**Proteome of mock-infected human 293T kidney cells (rows 1–315 of 7571)**

Human embryonic kidney 293T cells were mock-infected as uninfected controls in a study of SARS-CoV-2 tropism across common laboratory cell lines. Whole-cell proteins were digested, labelled with isobaric TMTpro tags, fractionated and analysed by LC-MS/MS. The study describes the line as 293FT, a fast-growing derivative of 293T.

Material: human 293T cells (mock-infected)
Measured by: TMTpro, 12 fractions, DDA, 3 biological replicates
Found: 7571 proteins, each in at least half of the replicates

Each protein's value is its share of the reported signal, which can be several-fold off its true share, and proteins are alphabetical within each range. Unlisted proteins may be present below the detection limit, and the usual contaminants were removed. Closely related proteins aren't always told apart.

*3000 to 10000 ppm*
ALDOA – Fructose-bisphosphate aldolase A [P04075]
CCT5 – T-complex protein 1 subunit epsilon [P48643]
EEF1A1 – Elongation factor 1-alpha 1 [P68104]
EEF2 – Elongation factor 2 [P13639]
ENO1 – Alpha-enolase [P06733]
FASN – Fatty acid synthase [P49327]
GAPDH – Glyceraldehyde-3-phosphate dehydrogenase [P04406]
H4C1 – Histone H4 [P62805]
HNRNPM – Heterogeneous nuclear ribonucleoprotein M [P52272]
HNRNPU – Heterogeneous nuclear ribonucleoprotein U [Q00839]
HSP90AB1 – Heat shock protein HSP 90-beta [P08238]
HSPA1B – Heat shock 70 kDa protein 1B [P0DMV9]
HSPA5 – Endoplasmic reticulum chaperone BiP [P11021]
HSPA8 – Heat shock cognate 71 kDa protein [P11142]
HSPD1 – 60 kDa heat shock protein, mitochondrial [P10809]
LDHB – L-lactate dehydrogenase B chain [P07195]
NCL – Nucleolin [P19338]
NPM1 – Nucleophosmin [P06748]
PARP1 – Poly [ADP-ribose] polymerase 1 [P09874]
PGK1 – Phosphoglycerate kinase 1 [P00558]
PKM – Pyruvate kinase PKM [P14618]
PPIA – Peptidyl-prolyl cis-trans isomerase A [P62937]
PRDX1 – Peroxiredoxin-1 [Q06830]
PRKDC – DNA-dependent protein kinase catalytic subunit [P78527]
TPI1 – Triosephosphate isomerase [P60174]
VIM – Vimentin [P08670]

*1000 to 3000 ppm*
ABCE1 – ATP-binding cassette sub-family E member 1 [P61221]
ACLY – ATP-citrate synthase [P53396]
ACTC1 – Actin, alpha cardiac muscle 1 [P68032]
AHCY – Adenosylhomocysteinase [P23526]
AHNAK – Neuroblast differentiation-associated protein AHNAK [Q09666]
ANXA2 – Annexin A2 [P07355]
ANXA6 – Annexin A6 [P08133]
ATP2A2 – Sarcoplasmic/endoplasmic reticulum calcium ATPase 2 [P16615]
ATP5F1A – ATP synthase F(1) complex subunit alpha, mitochondrial [P25705]
ATP5F1B – ATP synthase F(1) complex subunit beta, mitochondrial [P06576]
CALR – Calreticulin [P27797]
CAND1 – Cullin-associated NEDD8-dissociated protein 1 [Q86VP6]
CANX – Calnexin [P27824]
CCT2 – T-complex protein 1 subunit beta [P78371]
CCT3 – T-complex protein 1 subunit gamma [P49368]
CCT4 – T-complex protein 1 subunit delta [P50991]
CCT6A – T-complex protein 1 subunit zeta [P40227]
CCT7 – T-complex protein 1 subunit eta [Q99832]
CCT8 – T-complex protein 1 subunit theta [P50990]
CFL1 – Cofilin-1 [P23528]
CKB – Creatine kinase B-type [P12277]
CLTC – Clathrin heavy chain 1 [Q00610]
CS – Citrate synthase, mitochondrial [O75390]
CSDE1 – Cold shock domain-containing protein E1 [O75534]
CSE1L – Exportin-2 [P55060]
DDB1 – DNA damage-binding protein 1 [Q16531]
DDX21 – Nucleolar RNA helicase 2 [Q9NR30]
DDX3X – ATP-dependent RNA helicase DDX3X [O00571]
DDX5 – Probable ATP-dependent RNA helicase DDX5 [P17844]
DHX15 – ATP-dependent RNA helicase DHX15 [O43143]
DHX9 – ATP-dependent RNA helicase A [Q08211]
DSP – Desmoplakin [P15924]
DYNC1H1 – Cytoplasmic dynein 1 heavy chain 1 [Q14204]
EEF1B2 – Elongation factor 1-beta [P24534]
EEF1G – Elongation factor 1-gamma [P26641]
EFTUD2 – 116 kDa U5 small nuclear ribonucleoprotein component [Q15029]
EIF3A – Eukaryotic translation initiation factor 3 subunit A [Q14152]
EIF4A1 – Eukaryotic initiation factor 4A-I [P60842]
EIF4G1 – Eukaryotic translation initiation factor 4 gamma 1 [Q04637]
EIF5A – Eukaryotic translation initiation factor 5A-1 [P63241]
EPRS1 – Bifunctional glutamate/proline--tRNA ligase [P07814]
FKBP4 – Peptidyl-prolyl cis-trans isomerase FKBP4 [Q02790]
FLNA – Filamin-A [P21333]
FLNB – Filamin-B [O75369]
GART – Trifunctional purine biosynthetic protein adenosine-3 [P22102]
GCN1 – Stalled ribosome sensor GCN1 [Q92616]
GOT2 – Aspartate aminotransferase, mitochondrial [P00505]
GPI – Glucose-6-phosphate isomerase [P06744]
HADHA – Trifunctional enzyme subunit alpha, mitochondrial [P40939]
HMGB1 – High mobility group protein B1 [P09429]
HNRNPA1 – Heterogeneous nuclear ribonucleoprotein A1 [P09651]
HNRNPA2B1 – Heterogeneous nuclear ribonucleoproteins A2/B1 [P22626]
HNRNPA3 – Heterogeneous nuclear ribonucleoprotein A3 [P51991]
HNRNPAB – Heterogeneous nuclear ribonucleoprotein A/B [Q99729]
HNRNPC – Heterogeneous nuclear ribonucleoproteins C1/C2 [P07910]
HNRNPD – Heterogeneous nuclear ribonucleoprotein D0 [Q14103]
HNRNPK – Heterogeneous nuclear ribonucleoprotein K [P61978]
HNRNPL – Heterogeneous nuclear ribonucleoprotein L [P14866]
HNRNPR – Heterogeneous nuclear ribonucleoprotein R [O43390]
HSP90AA1 – Heat shock protein HSP 90-alpha [P07900]
HSP90B1 – Endoplasmin [P14625]
HSPA4 – Heat shock 70 kDa protein 4 [P34932]
HSPA9 – Stress-70 protein, mitochondrial [P38646]
HSPE1 – 10 kDa heat shock protein, mitochondrial [P61604]
HSPH1 – Heat shock protein 105 kDa [Q92598]
IGF2BP1 – Insulin-like growth factor 2 mRNA-binding protein 1 [Q9NZI8]
ILF2 – Interleukin enhancer-binding factor 2 [Q12905]
ILF3 – Interleukin enhancer-binding factor 3 [Q12906]
IMMT – MICOS complex subunit MIC60 [Q16891]
IMPDH2 – Inosine-5'-monophosphate dehydrogenase 2 [P12268]
KPNB1 – Importin subunit beta-1 [Q14974]
KTN1 – Kinectin [Q86UP2]
LDHA – L-lactate dehydrogenase A chain [P00338]
LMNB1 – Lamin-B1 [P20700]
LRPPRC – Leucine-rich PPR motif-containing protein, mitochondrial [P42704]
MATR3 – Matrin-3 [P43243]
MDH1 – Malate dehydrogenase, cytoplasmic [P40925]
MDH2 – Malate dehydrogenase, mitochondrial [P40926]
MKI67 – Proliferation marker protein Ki-67 [P46013]
MTHFD1 – C-1-tetrahydrofolate synthase, cytoplasmic [P11586]
MYBBP1A – Myb-binding protein 1A [Q9BQG0]
MYH10 – Myosin-10 [P35580]
MYH9 – Myosin-9 [P35579]
NOLC1 – Nucleolar and coiled-body phosphoprotein 1 [Q14978]
NONO – Non-POU domain-containing octamer-binding protein [Q15233]
NUDC – Nuclear migration protein nudC [Q9Y266]
NUMA1 – Nuclear mitotic apparatus protein 1 [Q14980]
P4HB – Protein disulfide-isomerase [P07237]
PA2G4 – Proliferation-associated protein 2G4 [Q9UQ80]
PAICS – Bifunctional phosphoribosylaminoimidazole carboxylase/phosphoribosylaminoimidazole succinocarboxamide synthetase [P22234]
PCNA – Proliferating cell nuclear antigen [P12004]
PDIA3 – Protein disulfide-isomerase A3 [P30101]
PDIA4 – Protein disulfide-isomerase A4 [P13667]
PFN1 – Profilin-1 [P07737]
PHB2 – Prohibitin-2 [Q99623]
PLEC – Plectin [Q15149]
PLS3 – Plastin-3 [P13797]
PPA1 – Inorganic pyrophosphatase [Q15181]
PPIB – Peptidyl-prolyl cis-trans isomerase B [P23284]
PRDX2 – Peroxiredoxin-2 [P32119]
PRDX3 – Thioredoxin-dependent peroxide reductase, mitochondrial [P30048]
PRPF8 – Pre-mRNA-processing-splicing factor 8 [Q6P2Q9]
PTMA – Prothymosin alpha [P06454]
RACK1 – Small ribosomal subunit protein RACK1 [P63244]
RAN – GTP-binding nuclear protein Ran [P62826]
RANBP2 – E3 SUMO-protein ligase RanBP2 [P49792]
RARS1 – Arginine--tRNA ligase, cytoplasmic [P54136]
RPL10A – Large ribosomal subunit protein uL1 [P62906]
RPL12 – Large ribosomal subunit protein uL11 [P30050]
RPL23A – Large ribosomal subunit protein uL23 [P62750]
RPL3 – Large ribosomal subunit protein uL3 [P39023]
RPL4 – Large ribosomal subunit protein uL4 [P36578]
RPL5 – Large ribosomal subunit protein uL18 [P46777]
RPL6 – Large ribosomal subunit protein eL6 [Q02878]
RPL7 – Large ribosomal subunit protein uL30 [P18124]
RPL7A – Large ribosomal subunit protein eL8 [P62424]
RPLP0 – Large ribosomal subunit protein uL10 [P05388]
RPLP2 – Large ribosomal subunit protein P2 [P05387]
RPN1 – Dolichyl-diphosphooligosaccharide--protein glycosyltransferase subunit 1 [P04843]
RPS11 – Small ribosomal subunit protein uS17 [P62280]
RPS13 – Small ribosomal subunit protein uS15 [P62277]
RPS16 – Small ribosomal subunit protein uS9 [P62249]
RPS17 – Small ribosomal subunit protein eS17 [P08708]
RPS19 – Small ribosomal subunit protein eS19 [P39019]
RPS2 – Small ribosomal subunit protein uS5 [P15880]
RPS3 – Small ribosomal subunit protein uS3 [P23396]
RPS3A – Small ribosomal subunit protein eS1 [P61247]
RPS7 – Small ribosomal subunit protein eS7 [P62081]
RPS9 – Small ribosomal subunit protein uS4 [P46781]
RSL1D1 – Ribosomal L1 domain-containing protein 1 [O76021]
SERBP1 – SERPINE1 mRNA-binding protein 1 [Q8NC51]
SF3B1 – Splicing factor 3B subunit 1 [O75533]
SFPQ – Splicing factor, proline- and glutamine-rich [P23246]
SHMT2 – Serine hydroxymethyltransferase, mitochondrial [P34897]
SMC1A – Structural maintenance of chromosomes protein 1A [Q14683]
SNRNP200 – U5 small nuclear ribonucleoprotein 200 kDa helicase [O75643]
SPTAN1 – Spectrin alpha chain, non-erythrocytic 1 [Q13813]
SPTBN1 – Spectrin beta chain, non-erythrocytic 1 [Q01082]
SSB – Lupus La protein [P05455]
STIP1 – Stress-induced-phosphoprotein 1 [P31948]
SUPT16H – FACT complex subunit SPT16 [Q9Y5B9]
TCOF1 – Treacle protein [Q13428]
TCP1 – T-complex protein 1 subunit alpha [P17987]
TKT – Transketolase [P29401]
TOP1 – DNA topoisomerase 1 [P11387]
TOP2A – DNA topoisomerase 2-alpha [P11388]
TPR – Nucleoprotein TPR [P12270]
TRAP1 – Heat shock protein 75 kDa, mitochondrial [Q12931]
TRIM28 – Transcription intermediary factor 1-beta [Q13263]
TUFM – Elongation factor Tu, mitochondrial [P49411]
UBA1 – Ubiquitin-like modifier-activating enzyme 1 [P22314]
UCHL1 – Ubiquitin carboxyl-terminal hydrolase isozyme L1 [P09936]
VCL – Vinculin [P18206]
VCP – Transitional endoplasmic reticulum ATPase [P55072]
VDAC1 – Non-selective voltage-gated ion channel VDAC1 [P21796]
VDAC2 – Non-selective voltage-gated ion channel VDAC2 [P45880]
XRCC5 – X-ray repair cross-complementing protein 5 [P13010]
XRCC6 – X-ray repair cross-complementing protein 6 [P12956]
YWHAE – 14-3-3 protein epsilon [P62258]
YWHAZ – 14-3-3 protein zeta/delta [P63104]

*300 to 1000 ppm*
AARS1 – Alanine--tRNA ligase, cytoplasmic [P49588]
ACAT1 – Acetyl-CoA acetyltransferase, mitochondrial [P24752]
ACTN4 – Alpha-actinin-4 [O43707]
ADAR – Double-stranded RNA-specific adenosine deaminase [P55265]
AKR1B1 – Aldo-keto reductase family 1 member B1 [P15121]
ALDH18A1 – Delta-1-pyrroline-5-carboxylate synthase [P54886]
ANP32A – Acidic leucine-rich nuclear phosphoprotein 32 family member A [P39687]
ATIC – Bifunctional purine biosynthesis protein ATIC [P31939]
ATP1A1 – Sodium/potassium-transporting ATPase subunit alpha-1 [P05023]
ATP5F1C – ATP synthase F(1) complex subunit gamma, mitochondrial [P36542]
ATP5IF1 – ATPase inhibitor, mitochondrial [Q9UII2]
ATP5PO – ATP synthase peripheral stalk subunit OSCP, mitochondrial [P48047]
BCAP31 – B-cell receptor-associated protein 31 [P51572]
BCLAF1 – Bcl-2-associated transcription factor 1 [Q9NYF8]
BSG – Basigin [P35613]
CACYBP – Calcyclin-binding protein [Q9HB71]
CALM3 – Calmodulin-3 [P0DP25]
CAP1 – Adenylyl cyclase-associated protein 1 [Q01518]
CHD4 – Chromodomain-helicase-DNA-binding protein 4 [Q14839]
CKAP4 – Cytoskeleton-associated protein 4 [Q07065]
CKAP5 – Cytoskeleton-associated protein 5 [Q14008]
COPA – Coatomer subunit alpha [P53621]
COPB1 – Coatomer subunit beta [P53618]
DARS1 – Aspartate--tRNA ligase, cytoplasmic [P14868]
DDX1 – ATP-dependent RNA helicase DDX1 [Q92499]
DDX17 – Probable ATP-dependent RNA helicase DDX17 [Q92841]
DHX30 – ATP-dependent RNA helicase DHX30 [Q7L2E3]
ECHS1 – Enoyl-CoA hydratase, mitochondrial [P30084]
EIF2S3 – Eukaryotic translation initiation factor 2 subunit 3 [P41091]
EIF3B – Eukaryotic translation initiation factor 3 subunit B [P55884]
EIF3C – Eukaryotic translation initiation factor 3 subunit C [Q99613]
EIF3D – Eukaryotic translation initiation factor 3 subunit D [O15371]
EIF3L – Eukaryotic translation initiation factor 3 subunit L [Q9Y262]
EIF4A3 – Eukaryotic initiation factor 4A-III [P38919]
G3BP1 – Ras GTPase-activating protein-binding protein 1 [Q13283]
GANAB – Neutral alpha-glucosidase AB [Q14697]
GARS1 – Glycine--tRNA ligase [P41250]
GDI2 – Rab GDP dissociation inhibitor beta [P50395]
GTF2I – General transcription factor II-I [P78347]
H2AC20 – Histone H2A type 2-C [Q16777]
HDLBP – Vigilin [Q00341]
HNRNPA0 – Heterogeneous nuclear ribonucleoprotein A0 [Q13151]
HNRNPDL – Heterogeneous nuclear ribonucleoprotein D-like [O14979]
HNRNPH1 – Heterogeneous nuclear ribonucleoprotein H [P31943]
HSD17B4 – Peroxisomal multifunctional enzyme type 2 [P51659]
HYOU1 – Hypoxia up-regulated protein 1 [Q9Y4L1]
IARS1 – Isoleucine--tRNA ligase, cytoplasmic [P41252]
IPO5 – Importin-5 [O00410]
IQGAP1 – Ras GTPase-activating-like protein IQGAP1 [P46940]
KARS1 – Lysine--tRNA ligase [Q15046]
KHSRP – Far upstream element-binding protein 2 [Q92945]
LARS1 – Leucine--tRNA ligase, cytoplasmic [Q9P2J5]
LMNA – Prelamin-A/C [P02545]
LMNB2 – Lamin-B2 [Q03252]
LONP1 – Lon protease homolog, mitochondrial [P36776]
LRRC59 – Leucine-rich repeat-containing protein 59 [Q96AG4]
LTA4H – Leukotriene A-4 hydrolase [P09960]
MACROH2A1 – Core histone macro-H2A.1 [O75367]
MAP4 – Microtubule-associated protein 4 [P27816]
MCM3 – DNA replication licensing factor MCM3 [P25205]
MCM4 – DNA replication licensing factor MCM4 [P33991]
MCM5 – DNA replication licensing factor MCM5 [P33992]
MCM6 – DNA replication licensing factor MCM6 [Q14566]
MCM7 – DNA replication licensing factor MCM7 [P33993]
NAA15 – N-alpha-acetyltransferase 15, NatA auxiliary subunit [Q9BXJ9]
NASP – Nuclear autoantigenic sperm protein [P49321]
NOP2 – 28S rRNA (cytosine(4447)-C(5))-methyltransferase [P46087]
NOP56 – Nucleolar protein 56 [O00567]
NPEPPS – Puromycin-sensitive aminopeptidase [P55786]
NUP205 – Nuclear pore complex protein Nup205 [Q92621]
NUP93 – Nuclear pore complex protein Nup93 [Q8N1F7]
OAT – Ornithine aminotransferase, mitochondrial [P04181]
PARK7 – Parkinson disease protein 7 [Q99497]
PDCD11 – Protein RRP5 homolog [Q14690]
PDCD6IP – Programmed cell death 6-interacting protein [Q8WUM4]
PGD – 6-phosphogluconate dehydrogenase, decarboxylating [P52209]
PHGDH – D-3-phosphoglycerate dehydrogenase [O43175]
PPP2R1A – Serine/threonine-protein phosphatase 2A 65 kDa regulatory subunit A alpha isoform [P30153]
PRKCSH – Glucosidase 2 subunit beta [P14314]
PRMT1 – Protein arginine N-methyltransferase 1 [Q99873]
PRPF19 – Pre-mRNA-processing factor 19 [Q9UMS4]
PSMA3 – Proteasome subunit alpha type-3 [P25788]
PSMD1 – 26S proteasome non-ATPase regulatory subunit 1 [Q99460]
PSMD11 – 26S proteasome non-ATPase regulatory subunit 11 [O00231]
PSMD2 – 26S proteasome non-ATPase regulatory subunit 2 [Q13200]
PTBP1 – Polypyrimidine tract-binding protein 1 [P26599]
QARS1 – Glutamine--tRNA ligase [P47897]
RANBP1 – Ran-specific GTPase-activating protein [P43487]
RANGAP1 – Ran GTPase-activating protein 1 [P46060]
RBM14 – RNA-binding protein 14 [Q96PK6]
RBMX – RNA-binding motif protein, X chromosome [P38159]
RCC2 – Protein RCC2 [Q9P258]
RPL13A – Large ribosomal subunit protein uL13 [P40429]
RPL19 – Large ribosomal subunit protein eL19 [P84098]
RPL21 – Large ribosomal subunit protein eL21 [P46778]
RPL23 – Large ribosomal subunit protein uL14 [P62829]
RPL24 – Large ribosomal subunit protein eL24 [P83731]
RPL28 – Large ribosomal subunit protein eL28 [P46779]
RPL34 – Large ribosomal subunit protein eL34 [P49207]
RPL35A – Large ribosomal subunit protein eL33 [P18077]
RPL8 – Large ribosomal subunit protein uL2 [P62917]
RPL9 – Large ribosomal subunit protein uL6 [P32969]
RPS10 – Small ribosomal subunit protein eS10 [P46783]
RPS4X – Small ribosomal subunit protein eS4, X isoform [P62701]
RPS6 – Small ribosomal subunit protein eS6 [P62753]
RRBP1 – Ribosome-binding protein 1 [Q9P2E9]
RUVBL1 – RuvB-like 1 [Q9Y265]
RUVBL2 – RuvB-like 2 [Q9Y230]
SDHA – Succinate dehydrogenase [ubiquinone] flavoprotein subunit, mitochondrial [P31040]
SF3A1 – Splicing factor 3A subunit 1 [Q15459]
SF3B2 – Splicing factor 3B subunit 2 [Q13435]
SF3B3 – Splicing factor 3B subunit 3 [Q15393]
SLC25A3 – Solute carrier family 25 member 3 [Q00325]
SMARCA5 – SWI/SNF-related matrix-associated actin-dependent regulator of chromatin subfamily A member 5 [O60264]
SMC3 – Structural maintenance of chromosomes protein 3 [Q9UQE7]
SND1 – Staphylococcal nuclease domain-containing protein 1 [Q7KZF4]
SNRPD2 – Small nuclear ribonucleoprotein Sm D2 [P62316]
SRSF3 – Serine/arginine-rich splicing factor 3 [P84103]
STRAP – Serine-threonine kinase receptor-associated protein [Q9Y3F4]
SYNCRIP – Heterogeneous nuclear ribonucleoprotein Q [O60506]
TARS1 – Threonine--tRNA ligase 1, cytoplasmic [P26639]
TFAM – Transcription factor A, mitochondrial [Q00059]
TFRC – Transferrin receptor protein 1 [P02786]
TLN1 – Talin-1 [Q9Y490]
TOMM70 – Mitochondrial import receptor subunit TOM70 [O94826]
TPT1 – Translationally-controlled tumor protein [P13693]
TXNDC5 – Thioredoxin domain-containing protein 5 [Q8NBS9]
UPF1 – Regulator of nonsense transcripts 1 [Q92900]
VDAC3 – Non-selective voltage-gated ion channel VDAC3 [Q9Y277]

The most abundant proteins are typical of a rapidly dividing cultured line: glycolytic enzymes (GAPDH, ENO1, PKM, ALDOA, TPI1), cytosolic and mitochondrial chaperones, translation factors and nucleolar proteins such as nucleolin and nucleophosmin. The study describes the three replicates per group as technical replicates of the LC-MS/MS assay.